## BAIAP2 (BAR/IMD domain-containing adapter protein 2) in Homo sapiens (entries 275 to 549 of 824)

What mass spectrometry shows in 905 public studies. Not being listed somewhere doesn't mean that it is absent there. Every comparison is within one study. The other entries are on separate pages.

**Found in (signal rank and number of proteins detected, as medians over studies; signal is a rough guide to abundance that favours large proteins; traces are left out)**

* NCH82 cells | #1500 of 2600 (1 study)
* PSN1 cells | #2700 of 8900 (1 study)
* placenta barrier model | #2400 of 7000 (1 study)
* DLD-1 cells | #1800 of 3800 (9 studies, middle half 1400 to 1900)
* anterior lens capsule | #2200 of 5500 (1 study)
* MIA PaCa-2 cells | #2300 of 6100 (9 studies, middle half 1400 to 2800)
* HGEK-16 gingival keratinocytes | #1600 of 3100 (1 study)
* embryonic stem cells | #2500 of 7200 (5 studies, 1800 to 5000)
* CFPAC-1 cells | #1400 of 2200 (2 studies, 1300 to 1400)
* tumor | #2300 of 6200 (1 study)
* SW48 cells | #1700 of 3400 (1 study)
* GP2d cells | #2300 of 6200 (1 study)
* ovarian tumor | #2600 of 7300 (3 studies, 1300 to 3000)
* QBI-293 cells | #2500 of 7000 (1 study)
* germinal vesicle oocytes | #2300 of 6000 (1 study)
* KM12C cells | #2500 of 6800 (1 study)
* HGEK-16 gingival keratinocytes (Homo sapiens with Aggregatibacter aphrophilus with Aggregatibacter actinomycetemcomitans) | #1700 of 3300 (1 study)
* intestinal epithelial cell monolayers | #2200 of 5500 (1 study)
* HT-1080 cells | #2500 of 6600 (4 studies, 1900 to 3100)
* SUM159PT cells | #2300 of 5600 (5 studies, 740 to 3500)
* microglia | #2600 of 7200 (1 study)
* HD-MB03 cells | #2000 of 4300 (2 studies, 1800 to 2300)
* TIG-3 cells | #2500 of 6700 (1 study)
* WPMY-1 cells | #1700 of 3100 (1 study)
* hepatocytes | #2200 of 5100 (3 studies, 2100 to 3100)
* ACH-3P cells | #1600 of 2600 (1 study)
* Huh7 cells (Homo sapiens with Severe acute respiratory syndrome coronavirus 2) | #2400 of 5900 (2 studies, 1900 to 2800)
* cerebral organoids | #2400 of 6100 (7 studies, 370 to 3400)
* HGEK-16 gingival keratinocytes (Homo sapiens with Aggregatibacter actinomycetemcomitans) | #1800 of 3300 (1 study)
* THP-1 macrophages | #2300 of 5500 (6 studies, 920 to 3700)
* DU145 cells | #2500 of 6200 (2 studies, 2100 to 2800)
* lung microvascular endothelial cells | #2100 of 4600 (1 study)
* monocyte-derived macrophages | #2400 of 5900 (3 studies, 2400 to 2500)
* HGEK-16 gingival keratinocytes (Homo sapiens with Aggregatibacter aphrophilus) | #1800 of 3300 (1 study)
* pancreatic cancer cells | #2600 of 7000 (2 studies, 1800 to 3500)
* NCI-H1650 cells | #1800 of 3300 (1 study)
* MKN45 cells | #1600 of 2400 (1 study)
* A375 cells | #2500 of 6500 (8 studies, middle half 1800 to 3000)
* synovial fibroblasts | #1500 of 2200 (1 study)
* fibroblasts | #2700 of 7000 (4 studies, 2400 to 3400)
* midbrain organoids | #2500 of 6300 (1 study)
* gingival crevicular fluid (Homo sapiens with microbial community) | #1600 of 2500 (1 study)
* fibroblasts (Homo sapiens with human cytomegalovirus) | #2600 of 6600 (1 study)
* neurons | #2500 of 5800 (1 study)
* NLF cells | #1900 of 3600 (1 study)
* Caco-2 cells | #2300 of 5200 (5 studies, 1000 to 4500)
* Huh7 cells | #2800 of 7600 (7 studies, 1600 to 3700)
* frontal lobe | #1800 of 3000 (1 study)
* HUVEC-CS cells | #2500 of 5900 (1 study)
* cartilage chondrocytes | #1800 of 3100 (1 study)
* MD55A3 cells | #2900 of 7700 (1 study)
* HEK293 cells | #2800 of 7100 (29 studies, middle half 2100 to 3600)
* A549-ACE2 cells (Homo sapiens with Severe acute respiratory syndrome-related coronavirus) | #2300 of 4800 (1 study)
* nasal mucosa | #2100 of 4000 (1 study)
* PNT1A cells | #2400 of 5300 (1 study)
* hepatocyte spheroids | #2000 of 3700 (1 study)
* MO3.13 cells | #1900 of 3200 (1 study)
* colon organoids | #2300 of 4800 (2 studies, 1300 to 3300)
* HFFF2 cells (Homo sapiens with Human betaherpesvirus 5) | #2700 of 6800 (1 study)
* AC16 cells | #2700 of 6500 (2 studies, 2500 to 2900)
* astrocytes (Homo sapiens with Human immunodeficiency virus 1 with Severe acute respiratory syndrome coronavirus 2) | #2500 of 5600 (1 study)
* LUHMES cells | #2300 of 4700 (2 studies, 2100 to 2500)
* 22Rv1 cells | #2500 of 5600 (6 studies, 550 to 3700)
* NCI-H1975 cells | #2500 of 5500 (2 studies, 2000 to 3000)
* MDA-MB-415 cells | #2100 of 4000 (1 study)
* high-grade glioma | #2300 of 4600 (1 study)
* iPSC-derived neurons | #2800 of 6800 (6 studies, 650 to 4200)
* A2780 cells | #2900 of 7600 (2 studies, 1600 to 4300)
* A549-ACE2 cells (Homo sapiens with Severe acute respiratory syndrome coronavirus 2) | #2400 of 5200 (3 studies, 2400 to 2500)
* iPSC-derived astrocytes | #2800 of 6800 (4 studies, 1600 to 3100)
* tonsil | #2400 of 5000 (1 study)
* SW480 and SW620 cells | #2100 of 3700 (1 study)
* amniotic fluid cells | #1800 of 2700 (1 study)
* colorectal tumor | #3400 of 10000 (1 study)
* HAP1 cells | #2900 of 7100 (9 studies, middle half 2600 to 3700)
* lung | #2500 of 5300 (6 studies, 560 to 3200)
* LX-2 cells | #3000 of 7300 (2 studies, 2700 to 3200)
* astrocytes (Homo sapiens with Severe acute respiratory syndrome coronavirus 2) | #2600 of 5600 (1 study)
* HEK293T cells | #2800 of 6300 (27 studies, middle half 2000 to 3000)
* RERF-LC-KJ cells | #2000 of 3300 (1 study)
* small airway | #1800 of 2600 (1 study)
* KM12 cells | #2900 of 6700 (1 study)
* HEL cells | #2600 of 5500 (1 study)
* melanoma | #3000 of 7400 (2 studies, 2900 to 3100)
* 451Lu cells | #2200 of 4000 (1 study)
* PC-3 cells | #2900 of 6600 (8 studies, middle half 2300 to 3300)
* SH-SY5Y cells | #3300 of 8400 (9 studies, middle half 3000 to 4800)
* RKO cells | #2900 of 6500 (6 studies, 2000 to 3400)
* H1975 cells | #2000 of 3000 (1 study)
* epithelial cells | #1900 of 2900 (1 study)
* A549-ACE2 cells | #2600 of 5100 (3 studies, 2200 to 2600)
* skin fibroblasts | #2600 of 5100 (4 studies, 2100 to 3400)
* Caki-2 cells | #2100 of 3300 (1 study)
* SCaBER cells | #2600 of 5400 (1 study)
* pancreatic stellate cells | #2300 of 4200 (1 study)
* HepG2 cells | #3000 of 6700 (17 studies, middle half 2400 to 3300)
* breast tumor | #2500 of 4600 (3 studies, 1800 to 2900)
* cervical squamous cell carcinoma cells | #2900 of 6300 (1 study)
* HK-2 cells | #2500 of 4600 (2 studies, 2400 to 2500)
* dermal lymphatic endothelial cells | #2500 of 4600 (1 study)
* cancer-associated fibroblasts | #3000 of 6700 (2 studies, 2200 to 3800)
* iPSC-derived midbrain dopaminergic neurons | #3000 of 6800 (2 studies, 2500 to 3500)
* limbal epithelial stem cells | #2300 of 4100 (1 study)
* MRC-5 cells | #2500 of 4700 (2 studies, 2100 to 3000)
* synovial membrane | #3100 of 7000 (1 study)
* HEK293T cells (Homo sapiens with Severe acute respiratory syndrome coronavirus 2) | #2700 of 5200 (1 study)
* HFF-1 cells | #3100 of 7200 (2 studies, 2600 to 3700)
* MRC-5 cells (Homo sapiens with Simian adenovirus Y25 with Severe acute respiratory syndrome coronavirus 2) | #2800 of 5900 (1 study)
* bladder cancer cell lines | #2600 of 4900 (1 study)
* LN-229 cells | #2000 of 2900 (1 study)
* BLM cells | #3300 of 7700 (1 study)
* osteoblasts | #3100 of 7100 (1 study)
* neuroepithelial stem cells | #2100 of 3200 (1 study)
* jejunal enteroids | #3100 of 6700 (1 study)
* placental villi | #2100 of 3200 (1 study)
* EA.hy926 cells | #3400 of 7900 (2 studies, 3000 to 3700)
* iPSC-derived cardiomyocytes | #3100 of 6500 (3 studies, 2400 to 4000)
* Huh7 cells (Homo sapiens with SARS coronavirus) | #3100 of 6500 (1 study)
* 2-cell embryo | #3000 of 6100 (1 study)
* fibroblasts (Homo sapiens with Human betaherpesvirus 5) | #3200 of 6900 (1 study)
* liver sinusoidal endothelial cells | #3100 of 6800 (1 study)
* aortic smooth muscle cells | #2800 of 5300 (1 study)
* 1BR3-hTERT cells | #3300 of 7400 (1 study)
* THP-1 cells | #2800 of 5300 (6 studies, 1600 to 4300)
* H4 cells | #2700 of 5100 (1 study)
* RCC4 cells | #3100 of 6300 (1 study)
* articular chondrocytes | #3300 of 7200 (1 study)
* SK-MEL-147 cells | #3400 of 8000 (1 study)
* pancreatic tumor | #3500 of 8200 (2 studies, 3300 to 3700)
* differentiated neurons | #2200 of 3200 (1 study)
* astrocytes | #2700 of 4800 (2 studies, 2500 to 2800)
* kidney organoids | #2500 of 4200 (1 study)
* liver | #2800 of 5100 (11 studies, middle half 2400 to 3100)
* liver metastasis | #3200 of 7000 (1 study)
* A549 cells (Homo sapiens with Severe acute respiratory syndrome coronavirus 2) | #3000 of 6000 (2 studies, 2900 to 3100)
* C-28/I2 cells | #2400 of 3800 (1 study)
* iPSC-derived endothelial cells | #3200 of 6700 (1 study)
* A549 cells (Homo sapiens with Influenza A virus) | #3700 of 8800 (2 studies, 3400 to 4000)
* CuFi-5 cells | #2400 of 3700 (1 study)
* Tig120 fibroblasts | #2300 of 3500 (1 study)
* lymphoma cell lines | #3800 of 9100 (1 study)
* A549 cells | #3400 of 7400 (15 studies, middle half 2700 to 3900)
* placental villi (Homo sapiens with Zika virus) | #2200 of 3200 (1 study)
* SK-HEP-1 cells | #2400 of 3600 (1 study)
* Caki-1 cells | #2300 of 3400 (1 study)
* WM239A cells | #3400 of 7200 (1 study)
* SK-N-BE(2)-C cells | #2800 of 4700 (1 study)
* H1299 cells | #3500 of 7500 (2 studies, 2900 to 4100)
* lung tumor | #3300 of 6600 (3 studies, 3100 to 4300)
* A375R cells | #3000 of 5600 (1 study)
* monocyte-derived mature dendritic cells (Homo sapiens with Human alphaherpesvirus 1) | #2500 of 3900 (1 study)
* coronary artery smooth muscle cells | #2600 of 4000 (1 study)
* SKM-1 cells | #3100 of 6000 (1 study)
* RH36 cells | #2700 of 4300 (1 study)
* cultured cancer cells | #3700 of 8300 (1 study)
* Flp-In 293 cells | #3600 of 7700 (1 study)
* ME-1 cells | #3100 of 5800 (1 study)
* U251 cells | #3000 of 5400 (3 studies, 1900 to 4400)
* SK-MEL-2 cells | #3700 of 8000 (1 study)
* MOLM-13 cells | #3400 of 6600 (2 studies, 2500 to 4300)
* bile duct | #2800 of 4600 (1 study)
* MEG-01 cells | #3600 of 7400 (1 study)
* mature monocyte-derived dendritic cells (Homo sapiens with human herpesvirus 1) | #2600 of 3800 (1 study)
* BE(2)-C cells | #3600 of 7400 (1 study)
* monocyte-derived mature dendritic cells | #2600 of 3900 (1 study)
* ES-2 cells | #2900 of 4800 (1 study)
* liver endothelial cells | #3900 of 8400 (1 study)
* SK-N-BE(2) cells | #3400 of 6600 (2 studies)
* iPSC-derived midbrain progenitor cells | #3500 of 6700 (1 study)
* dermal fibroblasts | #3200 of 5800 (5 studies, 1300 to 3400)
* KM12SM cells | #3500 of 6700 (1 study)
* pancreatic islets | #3100 of 5200 (2 studies, 2000 to 4200)
* monocyte-derived mature dendritic cells (Homo sapiens with Human alphaherpesvirus 2) | #2700 of 3800 (1 study)
* mature monocyte-derived dendritic cells (Homo sapiens with human herpesvirus 2) | #2700 of 3800 (1 study)
* HK-2 cells (Homo sapiens with Severe acute respiratory syndrome coronavirus 2) | #2800 of 4300 (1 study)
* BeWo b30 cells | #2700 of 4000 (1 study)
* Huh7 xenograft tumor (Homo sapiens with Mus musculus) | #2900 of 4400 (1 study)
* pluripotent stem cells | #3300 of 5600 (1 study)
* TT cells | #3900 of 8100 (1 study)
* transplanted colon organoids | #3600 of 6700 (1 study)
* induced pluripotent stem cells | #3900 of 7800 (11 studies, middle half 3300 to 4500)
* SK-N-BE(2) cells (Homo sapiens with Human alphaherpesvirus 3) | #3300 of 5600 (1 study)
* T-REx-293 cells | #4200 of 8900 (1 study)
* testis | #3400 of 5700 (1 study)
* NALM-6 cells | #4100 of 8100 (1 study)
* LS174T cells | #3500 of 6000 (1 study)
* Huh7 cells (Homo sapiens with MERS coronavirus) | #3700 of 6900 (1 study)
* Jurkat cells | #4200 of 8400 (3 studies, 1900 to 5100)
* HEK293 Flp-In cells | #4200 of 8400 (1 study)
* blood outgrowth endothelial cells | #4300 of 8300 (1 study)
* KCNR cells | #4400 of 8700 (1 study)
* OCI-AML5 cells | #3600 of 5900 (1 study)
* mesenchymal stem cells | #3900 of 6900 (2 studies, 3400 to 4500)
* patient-derived tumoroids | #4000 of 6600 (1 study)
* OV81.2 cells | #4100 of 7200 (1 study)
* iPSC-derived myoblasts | #3700 of 5700 (1 study)
* HUVEC | #4500 of 8500 (3 studies, 2700 to 4600)
* lung endothelial cells | #4600 of 8500 (1 study)
* OV231 cells | #4200 of 7200 (1 study)
* stem cell-derived cerebral organoids | #3700 of 5600 (1 study)
* NCI-H2030 cells | #4000 of 6200 (1 study)
* TEX cells | #4100 of 6800 (1 study)
* hESC-derived organoids | #4300 of 7200 (1 study)
* UT-7 cells | #3900 of 5900 (1 study)
* differentiated neural progenitor cells | #4000 of 5900 (1 study)
* MV4-11 cells | #4400 of 7400 (3 studies, 3800 to 4600)
* aortic endothelial cells | #4800 of 8600 (1 study)
* left ventricle | #4300 of 6700 (2 studies, 4200 to 4300)
* induced hepatocytes | #4000 of 5900 (1 study)
* exocrine pancreas parenchyma | #4000 of 5900 (1 study)
* HFFF-TERT fibroblasts (Homo sapiens with human cytomegalovirus) | #4000 of 5800 (1 study)
* pancreas | #4200 of 6300 (2 studies, 3900 to 4400)
* cardiac endothelial cells | #4800 of 8400 (1 study)
* Ewing sarcoma cells | #4600 of 7300 (1 study)
* kidney endothelial cells | #5000 of 8500 (1 study)
* endothelial colony forming cells | #5000 of 8300 (1 study)
* cardiac organoids | #4500 of 6600 (1 study)
* brain endothelial cells | #5100 of 8500 (1 study)
* AML cells | #4600 of 6600 (1 study)
* IMR-90 cells | #5100 of 7500 (1 study)

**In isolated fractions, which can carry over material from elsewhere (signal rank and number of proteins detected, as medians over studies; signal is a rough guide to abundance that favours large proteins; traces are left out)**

* nasal epithelial cells, mucus | #120 of 4000 (1 study)
* bronchial epithelial cells, mucus | #140 of 4000 (1 study)
* angular gyrus, sarkosyl-insoluble fraction | #210 of 7500 (1 study)
* hippocampus, extracellular vesicles | #100 of 870 (1 study)
* amniotic fluid, extracellular vesicles | #210 of 3400 (3 studies, 120 to 520)
* seminal plasma, extracellular vesicles | #200 of 2200 (1 study)
* PANC-1 cells, extracellular vesicles | #220 of 2500 (1 study)
* caudate nucleus, extracellular vesicles | #130 of 840 (1 study)
* cerebral cortex, synaptoneurosomes | #340 of 5400 (1 study)
* bronchial epithelial cells, apical secretome | #110 of 500 (1 study)
* K562 cells, lysosomes | #320 of 3700 (1 study)
* ARPE-19 cells, early endosomes | #290 of 2600 (1 study)
* prefrontal cortex, extracellular vesicles | #160 of 820 (1 study)
* urine, extracellular vesicles | #190 of 1100 (7 studies, 40 to 760)
* K562 cells, lysosomal insoluble fraction | #420 of 3600 (1 study)
* HIPEC cells, extracellular vesicles | #340 of 2200 (1 study)
* HEK293T cells, extracellular vesicles | #460 of 4200 (1 study)
* HT-29 cells, extracellular vesicles | #350 of 2300 (1 study)
* HCT116 cells, membranes | #450 of 3800 (1 study)
* fibroblasts, organelles | #620 of 6700 (1 study)
* fibroblasts, organelles (Homo sapiens with Murine respirovirus) | #620 of 6700 (1 study)
* MCF10A cells, extracellular vesicles | #350 of 2100 (1 study)
* ARPE-19 cells, extracellular vesicles | #330 of 1700 (1 study)
* HIPEC cells, extracellular vesicles (Homo sapiens with Human betaherpesvirus 5) | #410 of 2300 (1 study)
* LAPC-4 cells, extracellular vesicles | #680 of 5600 (1 study)
* brain, sarkosyl-insoluble fraction | #450 of 2500 (1 study)
* PANC-1 cells, culture medium | #370 of 1600 (1 study)
* white matter, extracellular vesicles | #550 of 3500 (1 study)
* cerebral cortex, microvessels | #760 of 6100 (1 study)
* HBEC34-KT cells, culture medium | #700 of 5000 (1 study)
* iPSC-derived astrocytes, extracellular vesicles | #610 of 3600 (1 study)
* COLO 205 cells, extracellular vesicles | #500 of 2100 (1 study)
* DOK cells, migrasomes | #560 of 2300 (1 study)
* iPSC-derived astrocytes, extracellular vesicles (Homo sapiens with JC polyomavirus) | #710 of 3600 (1 study)
* HCT116 cells, nucleus | #830 of 4700 (1 study)
* LNCaP cells, extracellular vesicles | #750 of 3800 (1 study)
* angular gyrus, Sarkosyl-soluble fraction | #770 of 4000 (1 study)
* hippocampus, RIPA buffer extract | #790 of 4200 (1 study)
* A549 cells, early endosomes (Homo sapiens with Influenza A virus) | #1100 of 7400 (1 study)
* BEAS-2B cells, nucleus | #760 of 3600 (1 study)
* ascites, extracellular vesicles | #710 of 2900 (1 study)
* PC-3 cells, extracellular vesicles | #820 of 3600 (1 study)
* ARPE-19 cells, late endosomes | #700 of 2400 (1 study)
* fibroblasts, nucleus | #1200 of 6600 (1 study)
* K562 cells, mitochondria insoluble fraction | #760 of 2700 (1 study)
* LS1034 cells, culture medium | #1100 of 5700 (1 study)
* fibroblasts, nucleus (Homo sapiens with Murine respirovirus) | #1200 of 6600 (1 study)
* K562 cells, NP-40-soluble fraction | #1200 of 5400 (1 study)
* hippocampus, lysis buffer extract | #1100 of 4300 (1 study)
* glioblastoma cells, mitochondria-associated membranes | #1500 of 7500 (1 study)

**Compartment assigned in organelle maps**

* plasma membrane (UniProt gives cytoplasm and membrane) | U2OS cells, iNeurons
* 60S ribosome | U2OS cells
* actin cytoskeleton | HEK293 cells

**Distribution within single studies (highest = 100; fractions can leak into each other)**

* pleura cancer cell lines 100, esophagus cancer cell lines 99, ovary cancer cell lines 88, pancreas cancer cell lines 80, down to haematopoietic and lymphoid cancer cell lines 15
* hCMEC/D3 cells plasma membrane 100, hCMEC/D3 cells crude membranes 63, HBMEC/ciB cells plasma membrane 25, HBMEC/ciB cells crude membranes 18